NAB1 (NGFI-A-binding protein 1) in Homo sapiens

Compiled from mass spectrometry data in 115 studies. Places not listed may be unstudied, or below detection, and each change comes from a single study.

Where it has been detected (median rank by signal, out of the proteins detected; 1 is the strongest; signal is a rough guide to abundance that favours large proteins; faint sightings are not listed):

A2780 cells	rank 1700 of 7300 (1 study)
Merkel cell carcinoma xenograft tumor (Homo sapiens with Mus musculus)	rank 3000 of 11000 (1 study)
KM12 cells	rank 2800 of 6700 (1 study)
U2OS cells	rank 3400 of 8700 (3 studies, 3100 to 5400)
MD55A3 cells	rank 3200 of 7700 (1 study)
dermal fibroblasts	rank 2900 of 5900 (1 study)
SK-OV-3 cells	rank 2800 of 4900 (1 study)
KM12L4a cells	rank 3000 of 5600 (1 study)
glioblastoma cells	rank 3600 of 7200 (1 study)
AsPC-1 cells	rank 3600 of 6700 (1 study)
HEK293 cells	rank 3900 of 7300 (5 studies, 1100 to 7200)
SNU-C5 cells (Homo sapiens with Escherichia coli)	rank 4400 of 9100 (1 study)
OVCAR-3 cells	rank 4300 of 8700 (2 studies, 3900 to 4700)
fibroblasts (Homo sapiens with Human betaherpesvirus 5)	rank 3900 of 6900 (1 study)
SNU-C5 cells	rank 4200 of 8000 (1 study)
D283 Med cells	rank 4600 of 9600 (1 study)
K562 cells	rank 4300 of 8300 (2 studies, 3700 to 5000)
HPAC cells	rank 3700 of 6100 (1 study)
SW480 cells	rank 4300 of 8200 (4 studies, 2600 to 4500)
skin	rank 3500 of 5400 (1 study)
SUM159PT cells	rank 4100 of 7200 (1 study)
LS180 cells	rank 5100 of 11000 (1 study)
LM2 cells	rank 4200 of 7400 (1 study)
1321N1 cells	rank 5200 of 11000 (1 study)
HepG2 cells	rank 4500 of 8200 (3 studies, 3000 to 6100)
induced pluripotent stem cells	rank 4500 of 7700 (2 studies, 4100 to 4800)
SW620 cells	rank 4500 of 7900 (1 study)
Calu-3 cells (Homo sapiens with Severe acute respiratory syndrome coronavirus 2)	rank 4400 of 7400 (1 study)
glioma stem cells	rank 4800 of 8500 (2 studies, 3300 to 6200)
MIA PaCa-2 cells	rank 4300 of 7000 (1 study)
NB1 cells	rank 4800 of 8300 (2 studies, 4600 to 4900)
BJ-5ta cells	rank 4300 of 6400 (1 study)
HaCaT cells	rank 5100 of 9000 (2 studies, 4300 to 5900)
HEK293T cells	rank 5000 of 8700 (2 studies, 4700 to 5300)
PSN1 cells	rank 5100 of 8900 (1 study)
COR-L24 cells	rank 5000 of 8500 (1 study)
MCF10A cells	rank 4900 of 7800 (2 studies, 4300 to 5500)
PANC-1 cells	rank 5200 of 8600 (1 study)
iPSC-derived retinal pigment epithelium	rank 4900 of 7600 (1 study)
fibroblasts (Homo sapiens with Murine respirovirus)	rank 4800 of 7300 (1 study)
iPSC-derived cardiomyocytes	rank 5300 of 8600 (2 studies, 3700 to 6900)
MEL202 R625G-DEG cells	rank 5100 of 7900 (1 study)
Ishikawa cells	rank 4700 of 6800 (1 study)
SH-SY5Y cells	rank 5500 of 9400 (4 studies, 3800 to 6400)
HFFF-TERT fibroblasts (Homo sapiens with human cytomegalovirus)	rank 4900 of 7300 (1 study)
fibroblasts	rank 4800 of 7000 (2 studies, 4700 to 4900)
SK-MEL-28 cells	rank 6000 of 11000 (1 study)
MDA-MB-468 cells	rank 6100 of 11000 (1 study)
THP-1 macrophages	rank 4900 of 7100 (1 study)
Huh7 cells	rank 6200 of 11000 (1 study)
A549 cells	rank 5300 of 8100 (2 studies, 5100 to 5600)
melanoma cells	rank 5100 of 7400 (1 study)
ovarian tumor	rank 5100 of 7300 (1 study)
HCT116 cells	rank 5600 of 8700 (4 studies, 4500 to 5800)
induced neurons	rank 5300 of 7600 (1 study)
Mast97 cells	rank 5700 of 8700 (1 study)
Jurkat cells	rank 5700 of 8400 (2 studies, 5200 to 6200)
A375 cells	rank 6000 of 9000 (1 study)
lymphoma cell lines	rank 6300 of 9100 (1 study)

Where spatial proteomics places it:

nucleus	NCI-H1568 cells, NCI-H1975 cells, NCI-H2009 cells, NCI-H727 cells, HEK293 cells
nucleosol	HCC827 cells, MCF7 cells, NCI-H322 cells

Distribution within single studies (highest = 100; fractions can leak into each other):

upper aerodigestive tract cancer cell lines 100, pleura cancer cell lines 99, pancreas cancer cell lines 87, bone cancer cell lines 87, down to haematopoietic and lymphoid cancer cell lines 43
HCC1569 cells 100, HCC70 cells 90, HCC1937 cells 89, HCC1187 cells 63, down to MCF7 cells 33
CAL-51 cells 100, SUM149PT cells 89, HCC38 cells 82, HCC1143 cells 69, down to MCF7 cells 37
HCC2157 cells 100, HCC1937 cells 81, HCC1599 cells 66, MDA-MB-468 cells 59, down to MDA-MB-453 cells 32
TMD5 cells 100, 697 cells 68, HPB-ALL cells 63, Jurkat cells 62, down to Kasumi-10 cells 14
SK-OV-3 cells 100, NIH:OVCAR-3 cells 39, KURAMOCHI cells 35, OVSAHO cells 24, down to A2780 cells 12

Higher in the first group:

embryoid bodies vs iPSCs, in embryoid bodies differentiated from human hi12 iPSCs vs human hi12 induced pluripotent stem cells: 1.6× (n=3)
KRAS G13D vs wild-type KRAS expression, in human HEK293 Flp-In T-REx cells with tetracycline-induced KRAS-APEX2 fusion: 1.6× (n=3)
day 6 vs day 0 of neuronal differentiation, in H9 human embryonic stem cells differentiating into induced neurons by NGN2 induction: 1.5× (n=2)
day 8 vs day 0 of neuronal differentiation, in H9 human embryonic stem cells differentiating into induced neurons by NGN2 induction: 1.5× (n=2)
day 10 vs day 0 of neuronal differentiation, in H9 human embryonic stem cells differentiating into induced neurons by NGN2 induction: 1.8× (n=2)
day 12 vs day 0 of neuronal differentiation, in H9 human embryonic stem cells differentiating into induced neurons by NGN2 induction: 1.6× (n=2)
day 17 of differentiation vs day 0, in human induced pluripotent stem cells differentiated into keratinocytes in culture: 1.5× (n=5)
erdafitinib-resistant vs parental, in human JMSU1 bladder cancer cells: 1.9× (n=3)
imatinib-resistant ImR vs parental K562, both drug-free, in human K562 chronic myeloid leukemia cells and their imatinib-resistant derivative ImR: 1.4× (n=4)
squamous cell carcinoma vs adenocarcinoma, in early-stage non-small cell lung cancer tumours: 1.4× (n=32)
DOT1L inhibitor plus EZH2 inhibitor vs DMSO, in human OCI-Ly18 diffuse large B cell lymphoma cells: quantified only in Combination (n=4)
5 uM brequinar (24 h) vs DMSO, in human PaTu-8902 pancreatic cancer cells: 1.5× (n=3)
10 µM TCBPA vs DMSO (8 days), in in vitro differentiated human SGBS adipocytes: 1.7× (n=4)

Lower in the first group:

gefitinib-resistant HCC827/GR vs parental HCC827, in human HCC827 lung adenocarcinoma cells: quantified only in HCC827 parental (n=3)
auxin-induced UPF1 depletion (18 h) vs DMSO, in human HCT116 cells with auxin-inducible degron-tagged UPF1: 1.6× (n=5)
10 µM DUBTAC A1 (48 h) vs DMSO, in human Huh7 cells: 2× (n=3)
Inflachromene (5 days) vs untreated, in proliferative early-passage human IMR90 lung fibroblasts: 2.4× (n=3)
DMAG-17 (3 days) vs untreated, in proliferative early-passage human IMR90 lung fibroblasts: 2.5× (n=3)
serum starvation (0.01% FBS, 1 day) vs complete medium, in proliferative early-passage human IMR90 lung fibroblasts: 1.6× (n=3)
day 7 of neuronal induction vs undifferentiated iPSCs, in human iPSC-derived cells carrying doxycycline-inducible NGN2, cultured feeder-free: 1.8× (n=3)
day 4 of differentiation vs day 0 iPSCs, in human Ff-I01 iPSCs differentiated into hepatocyte-like cells in 2D culture: 2.3× (n=2)
day 7 of differentiation vs day 0 iPSCs, in human Ff-I01 iPSCs differentiated into hepatocyte-like cells in 2D culture: 2.8× (n=3)
E14 (1 µM, 18 h) vs DMSO, in human MM.1S multiple myeloma cells: 2.1× (n=4)
IFN-γ (48 h) vs no IFN-γ, both with negative control siRNA, in human NCI-H1944 lung adenocarcinoma cells: 1.3× (n=3)
RMC-7977 (168 h) vs DMSO, in human PANC-1 pancreatic cancer cells: 2.2× (n=3)
day 59 duct-like organoids vs day 13 pancreatic progenitors, in pancreatic cells differentiated in vitro from human embryonic stem cell line HUES8: 1.5× (n=3)
compound T (48 h) vs DMSO, in human PC3 cells: 1.8× (n=3)
MPP8 knockout vs non-targeting control, in human SK-N-BE2 neuroblastoma cells expressing Cas9: quantified only in NTC control (n=3)
MZ1-resistant vs parental, in human SUM159 breast cancer cells: 1.6× (n=4)
EL133 vs DMSO, in human U2OS cells: 1.7× (n=4)
Bardoxolone vs DMSO, in human U2OS cells: 1.6× (n=4)
100 mM ethanol for 48 h vs untreated, in human VL-17A cells (HepG2 derivative overexpressing alcohol dehydrogenase and CYP2E1): 1.5× (n=5)

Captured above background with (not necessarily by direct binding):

BRD9-TurboID vs mCherry-TurboID control, in streptavidin pull-downs of biotinylated proteins from human A549 cells expressing BRD9-TurboID vs streptavidin pull-downs of biotinylated proteins from human A549 cells expressing mCherry-TurboID: 5× (n=3)
IQGAP3 promoter region 1 DNA pull-down vs control pull-down, in biotinylated DNA pull-downs from nuclear extracts of human glioblastoma stem cells: 23× (n=2)
IQGAP3 promoter region 2 DNA pull-down vs control pull-down, in biotinylated DNA pull-downs from nuclear extracts of human glioblastoma stem cells: 25× (n=2)
TurboID-PARP7 pull-down vs parental cells without TurboID, in streptavidin pull-downs of biotinylated proteins from human HAP1 cells: quantified only in TurboID-PARP7 (n=3)
TwinStrep-AMPK alpha1 pull-down vs vector control pull-down, in Strep affinity pull-downs from human HEK293T cells: quantified only in AMPK alpha1 bait (n=3)
GFP-TRIB3 N-terminal deletion pull-down vs GFP alone, in anti-GFP pull-downs from human HEK293T cells transiently expressing GFP-fusion proteins: 7.4× (n=3)
ZNF746 miniTurbo pull-down (DMSO) vs NLS-miniTurbo control, in streptavidin pull-downs of biotinylated proteins from human HEK293T cells expressing miniTurbo fusions: quantified only in ZNF746 DMSO (n=3)
IRF9-TurboID vs TurboID-GFP, both with IFN-α2 for 20 min, in streptavidin pull-downs of biotinylated proteins from human MRC-5/hTERT lung fibroblasts expressing TurboID fusions: 6.3× (n=3)
IRF9-TurboID vs TurboID-GFP, both with IFN-α2 for 120 min, in streptavidin pull-downs of biotinylated proteins from human MRC-5/hTERT lung fibroblasts expressing TurboID fusions: 7× (n=3)
C/EBPα p42-BirA vs BirA alone, in neutravidin pull-downs of biotinylated proteins from human NB4 cells expressing BirA ligase: 6.8× (n=8)
TurboID-TRIM52 pull-down vs TurboID-EGFP pull-down, both untreated, in streptavidin pull-downs of biotinylated proteins from human RKO cells expressing TurboID-TRIM52 vs streptavidin pull-downs of biotinylated proteins from human RKO cells expressing TurboID-EGFP: 2.2× (n=3)
TurboID-CSN5 with biotin vs without biotin, in streptavidin pull-downs from human RPMI8226 cells expressing TurboID-CSN5: quantified only in biotin (n=3)
TurboID-PML wild type vs TurboID alone, in streptavidin pull-downs from human U2OS cell lines stably expressing TurboID constructs: 3.8× (n=3)
TurboID-PML wild type vs TurboID alone, both with arsenic trioxide, in streptavidin pull-downs from human U2OS cell lines stably expressing TurboID constructs: 2.9× (n=3)
anti-SUMO2/3 IP vs control IgG IP, in wild-type cells, in immunoprecipitates from human U2OS cells: quantified only in WT SUMO2/3 IP (n=3)
ZNF436-TurboID pull-down vs GFP control pull-down, both with biotin, in streptavidin pull-downs from human embryonic stem cell-derived ventricular cardiomyocytes: 2.7× (n=2)

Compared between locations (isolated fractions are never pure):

nuclear fraction vs cytoplasmic fraction, in Homo sapiens HEK293F cells: quantified only in nucleus input (n=4)

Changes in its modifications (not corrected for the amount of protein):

S180 phosphorylation (Q13506): LB-100 (4 µM, 12 h) vs untreated, in human SW-480 colorectal adenocarcinoma cells: 1.7× higher (n=4)
S183 phosphorylation (Q13506): hypoxia and glucose deprivation vs normoxia and glucose-replete, in human 5637 bladder cancer cells: 1.9× lower (n=3)
S183 phosphorylation (Q13506): 2 µM rosiglitazone vs solvent control, in differentiated human SGBS adipocytes at day 12: 4.8× lower (n=4)
S328 phosphorylation (Q13506): 30 min anti-IgM stimulation vs unstimulated, both with DMSO solvent, in human BL-2 Burkitt lymphoma cells: 1.4× higher (n=2)
S328 phosphorylation (Q13506): MRTX1257 (24 h) vs DMSO, in human NCI-H358 lung cancer cells: 1.3× lower (n=4)
S328 phosphorylation (Q13506): MRTX1257 (24 h) vs DMSO, in human MIA PaCa-2 pancreatic cancer cells: 1.4× lower (n=4)
S328 phosphorylation (Q13506): vvDD-IL2 vaccinia virus infection vs mock, in human PANC-1 pancreatic carcinoma cells: 1.5× lower (n=4)
S395 phosphorylation (Q13506): 10% serum (10 min) vs untreated, in human cardiac myocytes (HCM) in culture: 18× higher (n=4)
S395 phosphorylation (Q13506): 10% serum (10 min) vs untreated, in human HaCaT cells: 5.1× higher (n=4)
S395 phosphorylation (Q13506): glucagon vs vehicle, in human hepatocellular carcinoma cells, phosphopeptide-enriched: 4.4× higher (n=4)
S395 phosphorylation (Q13506): 10% serum (10 min) vs untreated, in human ML-1 cells: 5.7× higher (n=4)
S395 phosphorylation (Q13506): LB-100 (4 µM, 12 h) vs untreated, in human SW-480 colorectal adenocarcinoma cells: 1.8× higher (n=4)
S403 phosphorylation (Q13506): 10% serum (10 min) vs untreated, in human HaCaT cells: 2.4× higher (n=4)
S403 phosphorylation (Q13506): lapatinib (24 h) vs DMSO, in human OE19 oesophageal adenocarcinoma cells: 2.2× lower (n=3)